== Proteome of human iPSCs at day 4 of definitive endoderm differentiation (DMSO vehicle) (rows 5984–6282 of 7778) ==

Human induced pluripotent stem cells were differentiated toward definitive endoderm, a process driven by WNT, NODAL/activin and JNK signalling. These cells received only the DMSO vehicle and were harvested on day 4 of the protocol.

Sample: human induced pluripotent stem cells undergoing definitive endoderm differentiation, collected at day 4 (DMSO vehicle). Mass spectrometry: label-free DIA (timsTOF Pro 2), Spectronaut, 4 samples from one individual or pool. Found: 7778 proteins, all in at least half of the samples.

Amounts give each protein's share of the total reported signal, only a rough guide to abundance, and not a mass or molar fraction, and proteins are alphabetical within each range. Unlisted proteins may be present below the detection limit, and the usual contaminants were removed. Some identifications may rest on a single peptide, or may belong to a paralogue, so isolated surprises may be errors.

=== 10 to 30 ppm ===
- ABCB10, ATP-binding cassette sub-family B member 10, mitochondrial
- ACAD8, Isobutyryl-CoA dehydrogenase, mitochondrial
- ACVR1B, Activin receptor type-1B
- ADAMTS19, A disintegrin and metalloproteinase with thrombospondin motifs 19
- ADPGK, ADP-dependent glucokinase
- ADSS1, Adenylosuccinate synthetase isozyme 1
- AHCYL2, Adenosylhomocysteinase 3
- AHDC1, Transcription factor Gibbin
- AKIRIN2, Akirin-2
- AKT3, RAC-gamma serine/threonine-protein kinase
- ALG13, UDP-N-acetylglucosamine transferase subunit ALG13
- ALKBH4, Alpha-ketoglutarate-dependent dioxygenase alkB homolog 4
- ALKBH8, tRNA (carboxymethyluridine(34)-5-O)-methyltransferase ALKBH8
- ANAPC10, Anaphase-promoting complex subunit 10
- ANKRD10, Ankyrin repeat domain-containing protein 10
- ANTXR1, Anthrax toxin receptor 1
- AP4S1, AP-4 complex subunit sigma-1
- ARHGAP44, Rho GTPase-activating protein 44
- ARHGEF18, Rho guanine nucleotide exchange factor 18
- ASCC1, Activating signal cointegrator 1 complex subunit 1
- ATG2A, Autophagy-related protein 2 homolog A
- ATP9B, Probable phospholipid-transporting ATPase IIB
- B4GALT1, Beta-1,4-galactosyltransferase 1
- BAIAP2, BAR/IMD domain-containing adapter protein 2
- BDH1, D-beta-hydroxybutyrate dehydrogenase, mitochondrial
- BICD1, Protein bicaudal D homolog 1
- BLTP1, Bridge-like lipid transfer protein family member 1
- BORCS5, BLOC-1-related complex subunit 5
- BRCA2, Breast cancer type 2 susceptibility protein
- C7orf25, UPF0415 protein C7orf25
- CACNA2D2, Voltage-dependent calcium channel subunit alpha-2/delta-2
- CASP2, Caspase-2
- CCDC12, Coiled-coil domain-containing protein 12
- CCDC141, Coiled-coil domain-containing protein 141
- CCNH, Cyclin-H
- CD320, CD320 antigen
- CDC7, Cell division cycle 7-related protein kinase
- CDCA7, Cell division cycle-associated protein 7
- CDH1, Cadherin-1
- CENPI, Centromere protein I
- CENPK, Centromere protein K
- CEP131, Centrosomal protein of 131 kDa
- CERS6, Ceramide synthase 6
- CGAS, Cyclic GMP-AMP synthase
- CHKB, Choline/ethanolamine kinase
- CIT, Citron Rho-interacting kinase
- CLEC16A, Protein CLEC16A
- CNTFR, Ciliary neurotrophic factor receptor subunit alpha
- COBLL1, Cordon-bleu protein-like 1
- COG3, Conserved oligomeric Golgi complex subunit 3
- COG7, Conserved oligomeric Golgi complex subunit 7
- COL9A2, Collagen alpha-2(IX) chain
- COQ6, Ubiquinone biosynthesis monooxygenase COQ6, mitochondrial
- COQ8A, Atypical kinase COQ8A, mitochondrial
- COX11, Cytochrome c oxidase assembly protein COX11, mitochondrial
- CRTC3, CREB-regulated transcription coactivator 3
- CSPG4, Chondroitin sulfate proteoglycan 4
- CWC22, Pre-mRNA-splicing factor CWC22 homolog
- CYB5R4, Cytochrome b5 reductase 4
- DAB2, Disabled homolog 2
- DAP, Death-associated protein 1
- DCAF1, DDB1- and CUL4-associated factor 1
- DDX12P, Putative ATP-dependent DNA helicase DDX12
- DENND11, DENN domain-containing protein 11
- DES, Desmin
- DFFB, DNA fragmentation factor subunit beta
- DHODH, Dihydroorotate dehydrogenase (quinone), mitochondrial
- DHRS11, Dehydrogenase/reductase SDR family member 11
- DNAJB14, DnaJ homolog subfamily B member 14
- DPH7, Diphthine methyltransferase
- DST, Dystonin
- DTNA, Dystrobrevin alpha
- EEF1A2, Elongation factor 1-alpha 2
- EFCAB14, EF-hand calcium-binding domain-containing protein 14
- EFNA5, Ephrin-A5
- EFR3A, Protein EFR3 homolog A
- ELOA, Elongin-A
- ENPP4, Bis(5'-adenosyl)-triphosphatase ENPP4
- EPS8L2, Epidermal growth factor receptor kinase substrate 8-like protein 2
- ERBIN, Erbin
- ERF, ETS domain-containing transcription factor ERF
- ESS2, Splicing factor ESS-2 homolog
- EXT1, Exostosin-1
- FAM3A, Protein FAM3A
- FAM76B, Protein FAM76B
- FBXL15, F-box/LRR-repeat protein 15
- FBXO9, F-box only protein 9
- FBXW11, F-box/WD repeat-containing protein 11
- FER1L6, Fer-1-like protein 6
- FIRRM, FIGNL1-interacting regulator of recombination and mitosis
- FLT1, Vascular endothelial growth factor receptor 1
- GAB1, GRB2-associated-binding protein 1
- GABRB3, Gamma-aminobutyric acid receptor subunit beta-3
- GALC, Galactocerebrosidase
- GCFC2, Intron Large complex component GCFC2
- GGT2P, Inactive glutathione hydrolase 2
- GID4, Glucose-induced degradation protein 4 homolog
- GINS2, DNA replication complex GINS protein PSF2
- GLTP, Glycolipid transfer protein
- GOLM2, Protein GOLM2
- GPATCH1, G patch domain-containing protein 1
- GPRASP2, G-protein coupled receptor-associated sorting protein 2
- GRN, Progranulin
- GSTM2, Glutathione S-transferase Mu 2
- GTF2H1, General transcription factor IIH subunit 1
- HAPLN1, Hyaluronan and proteoglycan link protein 1
- HERC4, Probable E3 ubiquitin-protein ligase HERC4
- HLA-DQB1, HLA class II histocompatibility antigen, DQ beta 1 chain
- HPS3, BLOC-2 complex member HPS3
- ICAM1, Intercellular adhesion molecule 1
- ICE1, Little elongation complex subunit 1
- ICE2, Little elongation complex subunit 2
- IFT122, Intraflagellar transport protein 122 homolog
- IGFBP5, Insulin-like growth factor-binding protein 5
- IQSEC1, IQ motif and SEC7 domain-containing protein 1
- ISG20L2, Interferon-stimulated 20 kDa exonuclease-like 2
- ITFG1, T-cell immunomodulatory protein
- KANK1, KN motif and ankyrin repeat domain-containing protein 1
- KANSL2, KAT8 regulatory NSL complex subunit 2
- KAT14, Cysteine-rich protein 2-binding protein
- KAT2A, Histone acetyltransferase KAT2A
- KDELR1, ER lumen protein-retaining receptor 1
- KDSR, 3-ketodihydrosphingosine reductase
- KIAA1671, Uncharacterized protein KIAA1671
- KIDINS220, Kinase D-interacting substrate of 220 kDa
- KIF13A, Kinesin-like protein KIF13A
- KIFAP3, Kinesin-associated protein 3
- KLHL18, Kelch-like protein 18
- KNL1, Outer kinetochore KNL1 complex subunit KNL1
- KPTN, KICSTOR complex protein kaptin
- LIFR, Leukemia inhibitory factor receptor
- LIMCH1, LIM and calponin homology domains-containing protein 1
- LMBRD1, Lysosomal cobalamin transport escort protein LMBD1
- LRCH1, Leucine-rich repeat and calponin homology domain-containing protein 1
- LRCH3, DISP complex protein LRCH3
- LRIG1, Leucine-rich repeats and immunoglobulin-like domains protein 1
- LRRC8D, Volume-regulated anion channel subunit LRRC8D
- LYSMD1, LysM and putative peptidoglycan-binding domain-containing protein 1
- LZTS2, Leucine zipper putative tumor suppressor 2
- MAGI3, Membrane-associated guanylate kinase, WW and PDZ domain-containing protein 3
- MANBA, Beta-mannosidase
- MAPK6, Mitogen-activated protein kinase 6
- MAPKAPK3, MAP kinase-activated protein kinase 3
- MARCHF7, E3 ubiquitin-protein ligase MARCHF7
- MCRS1, Microspherule protein 1
- MED26, Mediator of RNA polymerase II transcription subunit 26
- MEST, Mesoderm-specific transcript homolog protein
- MIEN1, Migration and invasion enhancer 1
- MIIP, Migration and invasion-inhibitory protein
- MITD1, MIT domain-containing protein 1
- MMP7, Matrilysin
- MRS2, Magnesium transporter MRS2 homolog, mitochondrial
- MT-ND2, NADH-ubiquinone oxidoreductase chain 2
- MT1E, Metallothionein-1E
- MTNAP1, Mitochondrial nucleoid-associated protein 1
- MTO1, 5-taurinomethyluridine-[tRNA] synthase subunit MTO1, mitochondrial
- MTPN, Myotrophin
- MYO19, Unconventional myosin-XIX
- MYO5C, Unconventional myosin-Vc
- NAP1L5, Nucleosome assembly protein 1-like 5
- NCAPH2, Condensin-2 complex subunit H2
- NCOA4, Nuclear receptor coactivator 4
- NDN, Necdin
- NDRG2, Protein NDRG2
- NEFM, Neurofilament medium polypeptide
- NEK2, Serine/threonine-protein kinase Nek2
- NOA1, Nitric oxide-associated protein 1
- NSMAF, Protein FAN
- NSMCE3, Non-structural maintenance of chromosomes element 3 homolog
- NUDT19, Acyl-coenzyme A diphosphatase NUDT19
- NUF2, Kinetochore protein Nuf2
- OGFOD3, 2-oxoglutarate and iron-dependent oxygenase domain-containing protein 3
- OIP5, Protein Mis18-beta
- OLFM2, Noelin-2
- OPA3, Optic atrophy 3 protein
- ORC6, Origin recognition complex subunit 6
- PARS2, Probable proline--tRNA ligase, mitochondrial
- PATJ, InaD-like protein
- PBX1, Pre-B-cell leukemia transcription factor 1
- PCLAF, PCNA-associated factor
- PDF, Peptide deformylase, mitochondrial
- PDPK1, 3-phosphoinositide-dependent protein kinase 1
- PFDN5, Prefoldin subunit 5
- PFKFB2, 6-phosphofructo-2-kinase/fructose-2,6-bisphosphatase 2
- PHF12, PHD finger protein 12
- PHKA2, Phosphorylase b kinase regulatory subunit alpha, liver isoform
- PIAS1, E3 SUMO-protein ligase PIAS1
- PKD2, Polycystin-2
- PKHD1, Fibrocystin
- PLCB4, 1-phosphatidylinositol 4,5-bisphosphate phosphodiesterase beta-4
- PLPP5, Phospholipid phosphatase 5
- PLXDC2, Plexin domain-containing protein 2
- POLR3C, DNA-directed RNA polymerase III subunit RPC3
- POP5, Ribonuclease P/MRP protein subunit POP5
- PPP1R12C, Protein phosphatase 1 regulatory subunit 12C
- PREPL, Prolyl endopeptidase-like
- PRKAA2, 5'-AMP-activated protein kinase catalytic subunit alpha-2
- PROCR, Endothelial protein C receptor
- PRPF18, Pre-mRNA-splicing factor 18
- PTOV1, Prostate tumor-overexpressed gene 1 protein
- PTP4A1, Protein tyrosine phosphatase type IVA 1
- PTPRJ, Receptor-type tyrosine-protein phosphatase eta
- PUS7L, Pseudouridylate synthase PUS7L
- PYGO2, Pygopus homolog 2
- RAB25, Ras-related protein Rab-25
- RAB31, Ras-related protein Rab-31
- RALBP1, RalA-binding protein 1
- RALGAPA1, Ral GTPase-activating protein subunit alpha-1
- RALGAPB, Ral GTPase-activating protein subunit beta
- RBKS, Ribokinase
- RCCD1, RCC1 domain-containing protein 1
- RFX3, Transcription factor RFX3
- RGL2, Ral guanine nucleotide dissociation stimulator-like 2
- RHPN2P1, Putative rhophilin-2-like protein RHPN2P1
- RNF123, E3 ubiquitin-protein ligase RNF123
- ROBO1, Roundabout homolog 1
- RXRB, Retinoic acid receptor RXR-beta
- SAC3D1, SAC3 domain-containing protein 1
- SAP30, Histone deacetylase complex subunit SAP30
- SAP30L, Histone deacetylase complex subunit SAP30L
- SATB2, DNA-binding protein SATB2
- SBF1, Myotubularin-related protein 5
- SCD5, Stearoyl-CoA desaturase 5
- SCO2, Protein SCO2 homolog, mitochondrial
- SDHC, Succinate dehydrogenase cytochrome b560 subunit, mitochondrial
- SDK1, Protein sidekick-1
- SECISBP2L, Selenocysteine insertion sequence-binding protein 2-like
- SEMA4B, Semaphorin-4B
- SENP1, Sentrin-specific protease 1
- SERPINI1, Neuroserpin
- SESN1, Sestrin-1
- SFRP2, Secreted frizzled-related protein 2
- SGTB, Small glutamine-rich tetratricopeptide repeat-containing protein beta
- SIGMAR1, Sigma non-opioid intracellular receptor 1
- SIK3, Serine/threonine-protein kinase SIK3
- SINHCAF, SIN3-HDAC complex-associated factor
- SIX5, Homeobox protein SIX5
- SKIL, Ski-like protein
- SLC25A21, Mitochondrial 2-oxodicarboxylate carrier
- SLC2A6, Solute carrier family 2, facilitated glucose transporter member 6
- SLC35A4, SLC35A4 upstream open reading frame protein
- SLC4A7, Sodium bicarbonate cotransporter 3
- SMPDL3B, Acid sphingomyelinase-like phosphodiesterase 3b
- SMYD4, Protein-lysine N-methyltransferase SMYD4
- SNCA, Alpha-synuclein
- SOX13, Transcription factor SOX-13
- SPATA33, Spermatogenesis-associated protein 33
- SRSF8, Serine/arginine-rich splicing factor 8
- STARD10, START domain-containing protein 10
- STK10, Serine/threonine-protein kinase 10
- STK38L, Serine/threonine-protein kinase 38-like
- STON2, Stonin-2
- TAF5L, TAF5-like RNA polymerase II p300/CBP-associated factor-associated factor 65 kDa subunit 5L
- TARS3, Threonine--tRNA ligase 2, cytoplasmic
- TBC1D2B, TBC1 domain family member 2B
- TBP, TATA-box-binding protein
- TCF7L1, Transcription factor 7-like 1
- TEAD4, Transcriptional enhancer factor TEF-3
- TENM3, Teneurin-3
- TENT2, Poly(A) RNA polymerase GLD2
- THUMPD2, U6 snRNA (guanine-N(2))-methyltransferase THUMPD2
- TIMM29, Mitochondrial import inner membrane translocase subunit Tim29
- TMEFF1, Tomoregulin-1
- TMEM67, Meckelin
- TMF1, TATA element modulatory factor
- TNRC6C, Trinucleotide repeat-containing gene 6C protein
- TRIM32, E3 ubiquitin-protein ligase TRIM32
- TRMT11, tRNA (guanine(10)-N(2))-methyltransferase TRMT11
- TRMU, Mitochondrial tRNA-specific 2-thiouridylase 1
- TSC1, Hamartin
- TSC22D2, TSC22 domain family protein 2
- TSR3, 18S rRNA aminocarboxypropyltransferase
- TTC21B, Tetratricopeptide repeat protein 21B
- TYW1, S-adenosyl-L-methionine-dependent tRNA 4-demethylwyosine synthase TYW1
- UNC93B1, Protein unc-93 homolog B1
- USP22, Ubiquitin carboxyl-terminal hydrolase 22
- VAMP2, Vesicle-associated membrane protein 2
- VPS37A, Vacuolar protein sorting-associated protein 37A
- WASF1, Actin-binding protein WASF1
- WDR20, WD repeat-containing protein 20
- WDR7, WD repeat-containing protein 7
- WDR76, WD repeat-containing protein 76
- WDSUB1, WD repeat, SAM and U-box domain-containing protein 1
- WDTC1, WD and tetratricopeptide repeats protein 1
- WRN, Bifunctional 3'-5' exonuclease/ATP-dependent helicase WRN
- WWC2, Protein WWC2
- YBEY, Endoribonuclease YbeY
- ZBED1, E3 SUMO-protein ligase ZBED1
- ZC3H8, Zinc finger CCCH domain-containing protein 8
- ZDHHC5, Palmitoyltransferase ZDHHC5
- ZFYVE9, Zinc finger FYVE domain-containing protein 9
- ZIC3, Zinc finger protein ZIC 3
- ZIC5, Zinc finger protein ZIC 5
- ZMYM1, Zinc finger MYM-type protein 1
- ZMYND11, Zinc finger MYND domain-containing protein 11
- ZNF609, Zinc finger protein 609
- ZNF8, Zinc finger protein 8
- ZSCAN10, Zinc finger and SCAN domain-containing protein 10
- ZYG11B, Protein zyg-11 homolog B